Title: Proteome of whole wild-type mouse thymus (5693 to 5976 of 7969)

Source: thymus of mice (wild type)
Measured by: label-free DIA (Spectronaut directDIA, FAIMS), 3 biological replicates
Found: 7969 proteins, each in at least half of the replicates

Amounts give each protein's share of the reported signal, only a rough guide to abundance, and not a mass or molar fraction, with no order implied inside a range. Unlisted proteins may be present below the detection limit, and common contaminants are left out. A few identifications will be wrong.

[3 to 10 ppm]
ATP-binding cassette sub-family A member 2 (Abca2) [P41234]; Prostatic acid phosphatase (Acp3) [Q8CE08]; Arf-GAP with dual PH domain-containing protein 2 (Adap2) [Q8R2V5]; AFG1-like ATPase (Afg1l) [Q3V384]; Protein argonaute-3 (Ago3) [Q8CJF9]; 1-acyl-sn-glycerol-3-phosphate acyltransferase epsilon (Agpat5) [Q9D1E8]; Autoimmune regulator (Aire) [Q9Z0E3]; Aldehyde dehydrogenase, cytosolic 1 (Aldh1a7) [O35945]; Polyunsaturated fatty acid (12S)/(13S)-lipoxygenase, epidermal-type (Alox12e) [P55249]; Protein angel homolog 2 (Angel2) [Q8K1C0]; Angiopoietin-related protein 2 (Angptl2) [Q9R045]; Serine/threonine-protein phosphatase 6 regulatory ankyrin repeat subunit C (Ankrd52) [Q8BTI7]; Anillin (Anln) [Q8K298]; AP-3 complex subunit sigma-2 (Ap3s2) [Q8BSZ2]; Rho GTPase-activating protein 26 (Arhgap26) [Q6ZQ82]; Rho guanine nucleotide exchange factor 18 (Arhgef18) [Q6P9R4]; ARL14 effector protein (Arl14ep) [Q8BIX3].
Cysteine protease ATG4A (Atg4a) [Q8C9S8]; ATP synthase mitochondrial F1 complex assembly factor 1 (Atpaf1) [Q811I0]; Tyrosine-protein kinase receptor UFO (Axl) [Q00993]; Beta-1,4-galactosyltransferase 7 (B4galt7) [Q8R087]; Bcl2-associated agonist of cell death (Bad) [Q61337]; Brain acid soluble protein 1 (Basp1) [Q91XV3]; BET1 homolog (Bet1) [O35623]; BMP-2-inducible protein kinase (Bmp2k) [Q91Z96]; BCL2/adenovirus E1B 19 kDa protein-interacting protein 2 (Bnip2) [O54940]; BLOC-1-related complex subunit 8 (Borcs8) [Q9D6Y4]; BRCA1-associated protein (Brap) [Q99MP8]; Breast cancer metastasis-suppressor 1 homolog (Brms1) [Q99N20]; C4b-binding protein (C4bpa) [P08607]; Complement component C9 (C9) [P06683]; Caspase activity and apoptosis inhibitor 1 (Caap1) [Q8VDY9]; Calcineurin binding protein 1 (Cabin1) [G3X8Q1]; Calcium/calmodulin-dependent protein kinase kinase 2 (Camkk2) [Q8C078].
Caspase recruitment domain-containing protein 19 (Card19) [Q9D1I2]; Centriole, cilia and spindle-associated protein (Ccsap) [Q8QZT2]; CD180 antigen (Cd180) [Q62192]; Sororin (Cdca5) [Q9CPY3]; CUB domain-containing protein 1 (Cdcp1) [Q5U462]; Centromere protein P (Cenpp) [Q9CZ92]; Centromere protein T (Cenpt) [Q3TJM4]; Centrosomal protein of 152 kDa (Cep152) [A2AUM9]; Ceramide synthase 6 (Cers6) [Q8C172]; Chromodomain-helicase-DNA-binding protein 7 (Chd7) [A2AJK6]; Chitinase-like protein 4 (Chil4) [Q91Z98]; Cholinephosphotransferase 1 (Chpt1) [Q8C025]; CDGSH iron-sulfur domain-containing protein 3, mitochondrial (Cisd3) [B1AR13]; Citron Rho-interacting kinase (Cit) [P49025]; Metal transporter CNNM3 (Cnnm3) [Q32NY4]; CCR4-NOT transcription complex subunit 4 (Cnot4) [Q8BT14]; CCR4-NOT transcription complex subunit 6 (Cnot6) [Q8K3P5].
Centrobin (Cntrob) [Q8CB62]; 2-methoxy-6-polyprenyl-1,4-benzoquinol methylase, mitochondrial (Coq5) [Q9CXI0]; Cytochrome c oxidase assembly protein COX20, mitochondrial (Cox20) [Q9D7J4]; Copine-2 (Cpne2) [P59108]; Cytokine receptor-like factor 2 (Crlf2) [Q8CII9]; CTD nuclear envelope phosphatase 1 (Ctdnep1) [Q3TP92]; Cathepsin F (Ctsf) [Q9R013]; CTTNBP2 N-terminal-like protein (Cttnbp2nl) [Q99LJ0]; Cytochrome P450 CYP4F16 (Cyp4f16) [Q99N17]; Cytohesin-2 (Cyth2) [P63034]; Uncharacterized protein C6orf47 homolog (D17h6s53e) [Q9Z1R4]; Death domain-associated protein 6 (Daxx) [O35613]; DDB1- and CUL4-associated factor 11 (Dcaf11) [Q91VU6]; Deoxycytidylate deaminase (Dctd) [Q8K2D6]; DNA damage-binding protein 2 (Ddb2) [Q99J79]; DENN domain-containing protein 2B (Dennd2b) [Q924W7]; DENN domain-containing protein 2D (Dennd2d) [Q91VV4].
Probable ATP-dependent RNA helicase DHX40 (Dhx40) [Q6PE54]; DnaJ homolog subfamily C member 1 (Dnajc1) [Q61712]; DnaJ homolog subfamily C member 5 (Dnajc5) [P60904]; Dystonin (Dst) [Q91ZU6]; Dysbindin (Dtnbp1) [Q91WZ8]; Dual specificity protein phosphatase 12 (Dusp12) [Q9D0T2]; Dynein light chain Tctex-type 1 (Dynlt1) [P51807]; EH domain-binding protein 1-like protein 1 (Ehbp1l1) [Q99MS7]; Elongator complex protein 5 (Elp5) [Q99L85]; ER membrane protein complex subunit 10 (Emc10) [Q3TAS6]; DNA excision repair protein ERCC-1 (Ercc1) [P07903]; Endothelial cell-selective adhesion molecule (Esam) [Q925F2]; Protein FAM193A (Fam193a) [Q8CGI1]; Uncharacterized protein FAM241A (Fam241a) [Q9CZL2]; Tumor necrosis factor receptor superfamily member 6 (Fas) [P25446]; Fibrillin-2 (Fbn2) [Q61555]; Probable fibrosin-1 (Fbrs) [Q8R089].
F-box/LRR-repeat protein 15 (Fbxl15) [Q91W61]; F-box/SPRY domain-containing protein 1 (Fbxo45) [Q8K3B1]; Low affinity immunoglobulin gamma Fc region receptor II (Fcgr2) [P08101]; Fibroblast growth factor 1 (Fgf1) [P61148]; Glucose-6-phosphatase 3 (G6pc3) [Q6NSQ9]; Large ribosomal subunit protein mL64 (Gadd45gip1) [Q9CR59]; Glutamyl-tRNA(Gln) amidotransferase subunit B, mitochondrial (Gatb) [Q99JT1]; Guanine nucleotide-binding protein G(I)/G(S)/G(O) subunit gamma-5 (Gng5) [Q80SZ7]; GON-4-like protein (Gon4l) [Q9DB00]; Glycerol-3-phosphate acyltransferase 1, mitochondrial (Gpam) [Q61586]; Neuronal membrane glycoprotein M6-a (Gpm6a) [P35802]; Glutathione S-transferase C-terminal domain-containing protein (Gstcd) [Q5RL51]; General transcription factor IIH subunit 3 (Gtf2h3) [Q8VD76]; H-2 class I histocompatibility antigen, Q10 alpha chain (H2-Q10) [P01898]; HAUS augmin-like complex subunit 1 (Haus1) [Q8BHX1]; HAUS augmin-like complex subunit 3 (Haus3) [Q8QZX2]; Histone deacetylase 5 (Hdac5) [Q9Z2V6].
HECT domain E3 ubiquitin protein ligase 4 (Hectd4) [E9Q2E4]; Methyltransferase HEMK2 (Hemk2) [Q6SKR2]; Hexokinase-3 (Hk3) [Q3TRM8]; SWI/SNF-related matrix-associated actin-dependent regulator of chromatin subfamily E member 1-related (Hmg20b) [Q9Z104]; Heat shock 70 kDa protein 12A (Hspa12a) [Q8K0U4]; Little elongation complex subunit 1 (Ice1) [E9Q286]; Alpha-L-iduronidase (Idua) [P48441]; Intraflagellar transport protein 27 homolog (Ift27) [Q9D0P8]; Intraflagellar transport protein 56 (Ift56) [Q8BS45]; DNA-binding protein SMUBP-2 (Ighmbp2) [P40694]; Interleukin-1 receptor accessory protein (Il1rap) [Q61730]; Inhibitor of growth protein 5 (Ing5) [Q9D8Y8]; Inhibitor of carbonic anhydrase (Inhca) [Q9DBD0]; Importin-13 (Ipo13) [Q8K0C1]; Interferon regulatory factor 8 (Irf8) [P23611]; Immunity-related GTPase family M protein 2 (Irgm2) [A0A140LIF8]; Inter-alpha-trypsin inhibitor heavy chain H2 (Itih2) [Q61703].
Protein ITPRID2 (Itprid2) [Q922B9]; Inositol 1,4,5-trisphosphate receptor-interacting protein (Itprip) [Q3TNL8]; Protein Jumonji (Jarid2) [Q62315]; KAT8 regulatory NSL complex subunit 3 (Kansl3) [A2RSY1]; Katanin p80 WD40 repeat-containing subunit B1 (Katnb1) [Q8BG40]; Kinesin-like protein KIFC1 (Kifc1) [Q9QWT9]; Kelch-like protein 25 (Klhl25) [Q8R2P1]; Kynurenine--oxoglutarate transaminase 1 (Kyat1) [Q8BTY1]; Phosphatidate phosphatase LPIN1 (Lpin1) [Q91ZP3]; Phosphatidate phosphatase LPIN2 (Lpin2) [Q99PI5]; U7 snRNA-associated Sm-like protein LSm11 (Lsm11) [Q8BUV6]; Mitogen-activated protein kinase kinase kinase 4 (Map3k4) [O08648]; Mitogen-activated protein kinase kinase kinase kinase 5 (Map4k5) [Q8BPM2]; Methionine--tRNA ligase, mitochondrial (Mars2) [Q499X9]; Induced myeloid leukemia cell differentiation protein Mcl-1 homolog (Mcl1) [P97287]; Protein MCM10 homolog (Mcm10) [Q0VBD2]; tRNA N(3)-cytidine methyltransferase METTL2 (Mettl2) [Q8BMK1].
Microfibrillar-associated protein 2 (Mfap2) [P55002]; Molybdate-anion transporter (Mfsd5) [Q921Y4]; E3 ubiquitin-protein ligase MIB1 (Mib1) [Q80SY4]; Mitotic deacetylase associated SANT domain protein (Mideas) [E9Q2I4]; E3 ubiquitin-protein ligase makorin-1 (Mkrn1) [Q9QXP6]; Matrix metalloproteinase-14 (Mmp14) [P53690]; Meiosis-specific nuclear structural protein 1 (Mns1) [Q61884]; Vacuolar fusion protein MON1 homolog B (Mon1b) [Q8BMQ8]; Large ribosomal subunit protein bL20m (Mrpl20) [Q9CQL4]; Large ribosomal subunit protein mL50 (Mrpl50) [Q8VDT9]; Large ribosomal subunit protein mL52 (Mrpl52) [Q9D0Y8]; Small ribosomal subunit protein mS25 (Mrps25) [Q9D125]; Male-specific lethal 1 homolog (Msl1) [Q6PDM1]; NADH-ubiquinone oxidoreductase chain 2 (mt-Nd2) [P03893]; Phosphatidylinositol-3,5-bisphosphate 3-phosphatase MTMR4 (Mtmr4) [Q91XS1]; Peptide chain release factor 1-like, mitochondrial (Mtrf1l) [Q8BJU9]; Myosin VC (Myo5c) [E9Q1F5].
N-acetylated-alpha-linked acidic dipeptidase 2 (Naalad2) [Q9CZR2]; NCK-interacting protein with SH3 domain (Nckipsd) [Q9ESJ4]; Nuclear receptor coactivator 6 (Ncoa6) [Q9JL19]; NADH dehydrogenase [ubiquinone] flavoprotein 3, mitochondrial (Ndufv3) [Q8BK30]; Sialidase-3 (Neu3) [Q9JMH7]; Nuclear factor of activated T-cells 5 (Nfat5) [Q9WV30]; Nitric oxide-associated protein 1 (Noa1) [Q9JJG9]; Nucleolar protein 3 (Nol3) [Q9D1X0]; Histone-lysine N-methyltransferase, H3 lysine-36 specific (Nsd1) [O88491]; Neuronal vesicle trafficking-associated protein 2 (Nsg2) [P47759]; Nuclear speckle splicing regulatory protein 1 (Nsrp1) [Q5NCR9]; Protein N-terminal glutamine amidohydrolase (Ntaq1) [Q80WB5]; Origin recognition complex subunit 6 (Orc6) [Q9WUJ8]; ORM1-like protein 1 (Ormdl1) [Q921I0]; Oxysterol-binding protein-related protein 3 (Osbpl3) [Q9DBS9]; P2R1A-PPP2R2A-interacting phosphatase regulator 1 (Pabir1) [Q9DB52]; PAS domain-containing serine/threonine-protein kinase (Pask) [Q8CEE6].
Protein-L-isoaspartate O-methyltransferase domain-containing protein 1 (Pcmtd1) [P59913]; Programmed cell death protein 1 (Pdcd1) [Q02242]; GPI inositol-deacylase (Pgap1) [Q3UUQ7]; Polyhomeotic-like protein 3 (Phc3) [Q8CHP6]; PHD finger protein 20-like protein 1 (Phf20l1) [Q8CCJ9]; Polymeric immunoglobulin receptor (Pigr) [O70570]; Type 1 phosphatidylinositol 4,5-bisphosphate 4-phosphatase (Pip4p1) [Q3TWL2]; Pyruvate kinase PKLR (Pklr) [P53657]; 85/88 kDa calcium-independent phospholipase A2 (Pla2g6) [P97819]; Procollagen-lysine,2-oxoglutarate 5-dioxygenase 1 (Plod1) [Q9R0E2]; Plexin domain-containing protein 2 (Plxdc2) [Q9DC11]; Centrosomal protein POC5 (Poc5) [Q9DBS8]; DNA polymerase epsilon subunit 2 (Pole2) [O54956]; DNA-directed RNA polymerase III subunit RPC2 (Polr3b) [P59470]; DNA-directed RNA polymerase III subunit RPC4 (Polr3d) [Q91WD1]; RelA-associated inhibitor (Ppp1r13l) [Q5I1X5]; Protein phosphatase 1 regulatory subunit 35 (Ppp1r35) [Q9D8C8].
PR domain containing 2, with ZNF domain (Prdm2) [A2A7B5]; 5'-AMP-activated protein kinase subunit gamma-2 (Prkag2) [Q91WG5]; PX domain-containing protein kinase-like protein (Pxk) [Q8BX57]; UPF0488 protein C8orf33 homolog (Q3U6N9); Transmembrane protein C16orf54 homolog (Q8C708); Uncharacterized protein KIAA1143 homolog (Q8K039); UPF0598 protein C8orf82 homolog (Q8VE95); UPF0538 protein C2orf76 homolog (Q9CRW3); Glutamyl-tRNA(Gln) amidotransferase subunit A, mitochondrial (Qrsl1) [Q9CZN8]; Sulfhydryl oxidase 2 (Qsox2) [Q3TMX7]; Ras-related protein Rab-38 (Rab38) [Q8QZZ8]; Cell cycle checkpoint control protein RAD9A (Rad9a) [Q9Z0F6]; Ral GTPase-activating protein subunit alpha-1 (Ralgapa1) [Q6GYP7]; RAS guanyl-releasing protein 1 (Rasgrp1) [Q9Z1S3]; Ribokinase (Rbks) [Q8R1Q9]; Retinoblastoma-like protein 2 (Rbl2) [Q64700]; RNA-binding protein 12B-B (Rbm12b2) [Q66JV4].
Retinol dehydrogenase 12 (Rdh12) [Q8BYK4]; Receptor expression-enhancing protein 3 (Reep3) [Q99KK1]; RAB7A-interacting MON1-CCZ1 complex subunit 1 (Rimoc1) [Q8BR90]; Serine/threonine-protein kinase RIO2 (Riok2) [Q9CQS5]; Regulator of MON1-CCZ1 complex (Rmc1) [Q8VC42]; E3 ubiquitin-protein ligase RNF14 (Rnf14) [Q9JI90]; E3 ubiquitin-protein ligase RNF169 (Rnf169) [E9Q7F2]; Nuclear receptor ROR-gamma (Rorc) [P51450]; GTP-binding protein RAD (Rrad) [O88667]; Protein S100-A1 (S100a1) [P56565]; Sphingosine 1-phosphate receptor 1 (S1pr1) [O08530]; Semaphorin-4A (Sema4a) [Q62178]; Sentrin-specific protease 6 (Senp6) [Q6P7W0]; Septin-10 (Septin10) [Q8C650]; Histone-lysine N-methyltransferase SETD1B (Setd1b) [Q8CFT2]; SH2B adapter protein 1 (Sh2b1) [Q91ZM2]; Solute carrier family 12 member 9 (Slc12a9) [Q99MR3].
Peroxisomal membrane protein PMP34 (Slc25a17) [O70579]; Mitochondrial basic amino acids transporter (Slc25a29) [Q8BL03]; Solute carrier family 25 member 45 (Slc25a45) [Q8CFJ7]; Neutral amino acid transporter 9 (Slc38a9) [Q8BGD6]; Large neutral amino acids transporter small subunit 3 (Slc43a1) [Q8BSM7]; Large neutral amino acids transporter small subunit 4 (Slc43a2) [Q8CGA3]; N-lysine methyltransferase SMYD2 (Smyd2) [Q8R5A0]; Sorting nexin-15 (Snx15) [Q91WE1]; Sorting nexin-16 (Snx16) [Q8C080]; Sorbin and SH3 domain-containing protein 2 (Sorbs2) [Q3UTJ2]; Spindlin interactor and repressor of chromatin-binding protein (Spindoc) [Q05AH6]; Serum response factor-binding protein 1 (Srfbp1) [Q9CZ91]; Alpha-N-acetylneuraminide alpha-2,8-sialyltransferase (St8sia1) [Q64687]; Syntaxin-17 (Stx17) [Q9D0I4]; SUN domain-containing protein 1 (Sun1) [Q9D666]; STAGA complex 65 subunit gamma (Supt7l) [Q9CZV5]; Surfeit locus protein 2 (Surf2) [P09926].
Histone-lysine N-methyltransferase SUV39H2 (Suv39h2) [Q9EQQ0]; Transcriptional adapter 1 (Tada1) [Q99LM9]; Transcription initiation factor TFIID subunit 11 (Taf11) [Q99JX1]; Serine/threonine-protein kinase TAO1 (Taok1) [Q5F2E8]; RISC-loading complex subunit TARBP2 (Tarbp2) [P97473]; Tudor and KH domain-containing protein (Tdrkh) [Q80VL1]; Poly(A) RNA polymerase GLD2 (Tent2) [Q91YI6]; Transcription factor EB (Tfeb) [Q9R210]; Acyl-coenzyme A thioesterase THEM4 (Them4) [Q3UUI3]; Protein THEMIS2 (Themis2) [Q91YX0]; U6 snRNA (guanine-N(2))-methyltransferase THUMPD2 (Thumpd2) [Q9CZB3]; Mitochondrial import inner membrane translocase subunit Tim10 B (Timm10b) [Q9WV96]; Transmembrane and coiled-coil domain protein 3 (Tmcc3) [Q8R310]; Transmembrane protein 168 (Tmem168) [Q91VX9]; Endosomal/lysosomal proton channel TMEM175 (Tmem175) [Q9CXY1]; Transmembrane protein 176B (Tmem176b) [Q9R1Q6]; Transmembrane protein 177 (Tmem177) [Q8BPE4].
Transmembrane protein 192 (Tmem192) [Q9CXT7]; Transmembrane protein 201 (Tmem201) [A2A8U2]; Mitochondrial import receptor subunit TOM5 homolog (Tomm5) [B1AXP6]; Tuberin (Tsc2) [Q61037]; TELO2-interacting protein 1 homolog (Tti1) [Q91V83]; Tubulin beta-3 chain (Tubb3) [Q9ERD7]; Tubulin beta-4A chain (Tubb4a) [Q9D6F9]; Tubulin epsilon chain (Tube1) [Q9D6T1]; tRNA wybutosine-synthesizing protein 5 (Tyw5) [A2RSX7]; Protein unc-93 homolog B1 (Unc93b1) [Q8VCW4]; Ubiquinol-cytochrome c reductase complex assembly factor 2 (Uqcc2) [Q9CQY6]; Ubiquitin-related modifier 1 (Urm1) [Q9D2P4]; Ubiquitin carboxyl-terminal hydrolase 1 (Usp1) [Q8BJQ2]; Ubiquitin carboxyl-terminal hydrolase 34 (Usp34) [Q6ZQ93]; Ubiquitin carboxyl-terminal hydrolase 42 (Usp42) [B2RQC2]; Vacuolar ATPase assembly protein VMA12 (Vma12) [Q5SYH2]; WD repeat-containing protein 41 (Wdr41) [Q3UDP0].
GATOR2 complex protein WDR59 (Wdr59) [Q8C0M0]; Zinc finger and BTB domain-containing protein 1 (Zbtb1) [Q91VL9]; Palmitoyltransferase ZDHHC17 (Zdhhc17) [Q80TN5]; Palmitoyltransferase ZDHHC21 (Zdhhc21) [Q9D270]; mRNA decay activator protein ZFP36L1 (Zfp36l1) [P23950]; Zinc finger protein 41 (Zfp41) [Q02526]; Zinc finger protein 62 (Zfp62) [Q8C827]; Zinc finger protein 871 (Zfp871) [G5E905]; Zinc finger protein 106 (Znf106) [O88466]; Zinc finger protein 346 (Znf346) [Q9R0B7]; Zinc finger protein 511 (Znf511) [Q6P0X2]; Zinc finger HIT domain-containing protein 2 (Znhit2) [Q9QY66].